# DNA binding protein (F28J15.5) in Arabidopsis thaliana [Q9C7D5]

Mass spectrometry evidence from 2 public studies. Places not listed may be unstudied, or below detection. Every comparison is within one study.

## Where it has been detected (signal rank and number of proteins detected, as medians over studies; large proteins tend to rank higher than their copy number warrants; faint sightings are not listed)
whole plant [#3700 of 10000 (1 study)]

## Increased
imbibed (48 h) vs after-ripened seeds, monosomal fraction [seeds of Arabidopsis thaliana accession Col-0]: 4.5-fold (n=3)
imbibed (48 h) vs after-ripened seeds, monosomal fraction [seeds of Arabidopsis thaliana accession Cvi-0]: 2.6-fold (n=3)